CGAS – Cyclic GMP-AMP synthase, Sus scrofa

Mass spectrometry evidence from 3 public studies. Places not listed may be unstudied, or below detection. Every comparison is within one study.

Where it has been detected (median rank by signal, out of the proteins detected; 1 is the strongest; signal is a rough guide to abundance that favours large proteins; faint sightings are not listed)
  stomach pylorus | rank 1200 of 3000 (1 study)
  cecum | rank 1300 of 3500 (1 study)
  distal colon | rank 1500 of 3200 (1 study)
  duodenum | rank 1800 of 3500 (1 study)
  anterior pituitary cells | rank 3000 of 6400 (1 study)
  lung | rank 3900 of 6100 (1 study)